Title: Oryza sativa Os05g0227700 (Eukaryotic translation initiation factor 3 subunit L)

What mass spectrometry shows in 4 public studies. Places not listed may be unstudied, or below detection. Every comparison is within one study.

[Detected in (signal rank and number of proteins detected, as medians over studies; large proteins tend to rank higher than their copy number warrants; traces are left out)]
- seed; rank 440 of 6000 (1 study)
- shoot (Oryza sativa with Rhizoctonia solani); rank 880 of 4300 (1 study)
- shoot; rank 880 of 4300 (1 study)
- leaf; rank 1300 of 7500 (3 studies, 860 to 1300)

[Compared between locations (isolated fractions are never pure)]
- seed vs leaf [Oryza sativa]: 2.5× higher (n=3)